**Cit Citron Rho-interacting kinase, Cricetulus griseus**

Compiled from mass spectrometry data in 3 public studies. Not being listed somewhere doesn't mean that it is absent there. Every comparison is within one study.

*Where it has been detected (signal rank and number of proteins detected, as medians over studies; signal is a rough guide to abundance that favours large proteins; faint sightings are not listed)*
- CHO-K1 cells — rank 1600 of 5000 (2 studies, 1600 to 1700)
- CHO-K1GS cells — rank 1800 of 4700 (1 study)

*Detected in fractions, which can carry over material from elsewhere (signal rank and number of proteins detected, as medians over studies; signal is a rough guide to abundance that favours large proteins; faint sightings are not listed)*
- CHO-K1 cells, microvesicles — rank 21 of 300 (1 study)

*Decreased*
- stationary phase (168 h) vs exponential growth phase (96 h) — non-antibody-producing CHO-K1GS cells grown in shake-flask culture — quantified only in Exponential (n=4)

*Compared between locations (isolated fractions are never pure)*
- small extracellular vesicles vs microvesicles, logarithmic phase — Cricetulus griseus CHO-K1 cells — quantified only in MV log phase (n=2)
- small extracellular vesicles vs microvesicles, late death phase — Cricetulus griseus CHO-K1 cells — quantified only in MV late death (n=2)